Title: Rv3718c (Conserved protein) in Mycobacterium tuberculosis

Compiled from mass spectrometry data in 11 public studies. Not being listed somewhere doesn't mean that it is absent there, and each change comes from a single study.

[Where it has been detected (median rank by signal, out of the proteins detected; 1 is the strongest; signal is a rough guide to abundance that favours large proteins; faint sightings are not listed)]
  cultured cells  no. 360 of 2100 (10 studies, middle half 290 to 470)

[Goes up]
  corramycin (0.125x MIC, 5 d) vs DMSO, in Mycobacterium tuberculosis H37Ra cells grown in 7H9 medium with OADC: 1.6x (n=4)

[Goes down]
  acid stress pH 4.5 vs pH 6.5, in culture filtrate of Mycobacterium tuberculosis clinical isolate S169 cultures: 1.9x (n=3)